I79_016467 (Large proline-rich protein BAG6), Cricetulus griseus [G3HZG6]

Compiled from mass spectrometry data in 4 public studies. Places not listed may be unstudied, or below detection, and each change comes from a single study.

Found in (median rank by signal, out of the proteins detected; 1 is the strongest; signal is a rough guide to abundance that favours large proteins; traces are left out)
* CHO-K1 cells — no. 580 of 4400 (3 studies, 490 to 870)
* CHO-K1GS cells — no. 1100 of 4700 (1 study)

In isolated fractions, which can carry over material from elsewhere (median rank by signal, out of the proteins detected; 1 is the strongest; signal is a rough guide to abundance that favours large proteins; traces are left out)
* CHO cells, subcellular fractions pooled — no. 810 of 4600 (1 study)